## lpdA (Dihydrolipoyl dehydrogenase) in Gluconacetobacter diazotrophicus [A9HJB6]

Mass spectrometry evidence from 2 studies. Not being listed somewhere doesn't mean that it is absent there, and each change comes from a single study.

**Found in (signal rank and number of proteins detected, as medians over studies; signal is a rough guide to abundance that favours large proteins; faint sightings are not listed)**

- cultured cells  rank 340 of 690 (1 study)

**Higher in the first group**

- Gluconacetobacter diazotrophicus PAL5 cells grown to exponential phase | 2.5 mM CoCl2 vs untreated | 1.7-fold (n=3)
- Gluconacetobacter diazotrophicus PAL5 cell cultures | 3.5 mM zinc chloride (12 h) vs untreated | 1.9-fold (n=3)